== HNRNPA1 RRM domain-containing protein, Felis catus [A0ABI7ZTH1] ==

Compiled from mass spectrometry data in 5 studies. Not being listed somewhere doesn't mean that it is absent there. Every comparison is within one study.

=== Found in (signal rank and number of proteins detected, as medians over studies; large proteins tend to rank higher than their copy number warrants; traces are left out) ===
- oocytes — no. 140 of 3200 (1 study)
- brain — no. 180 of 1300 (1 study)
- renal medulla — no. 470 of 2400 (1 study)
- renal cortex — no. 790 of 2600 (1 study)
- blood serum — no. 820 of 1600 (1 study)
- connective tissue — no. 910 of 1800 (1 study)